NDUFB10 (Complex I-PDSW), Gallus gallus [E1C6C9]

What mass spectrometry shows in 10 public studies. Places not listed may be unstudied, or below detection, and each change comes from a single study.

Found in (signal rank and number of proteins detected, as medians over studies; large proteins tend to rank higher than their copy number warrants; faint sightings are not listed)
- liver [rank 440 of 3300 (2 studies, 400 to 490)]
- brain [rank 800 of 6300 (1 study)]
- midbrain [rank 1100 of 5800 (1 study)]
- breast muscle [rank 710 of 1300 (1 study)]
- DT40 cells [rank 1600 of 5100 (2 studies, 1600 to 1700)]
- chondrogenic micromass culture [rank 1900 of 5900 (1 study)]

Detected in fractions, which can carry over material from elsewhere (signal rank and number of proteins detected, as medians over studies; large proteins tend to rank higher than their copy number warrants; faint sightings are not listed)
- pectoralis major muscle, sarcoplasmic reticulum [rank 370 of 1700 (1 study)]

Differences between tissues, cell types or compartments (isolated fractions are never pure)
- Gallus gallus embryo cells; migrasomes (trypsin) vs cell body: 2.7× higher (n=2)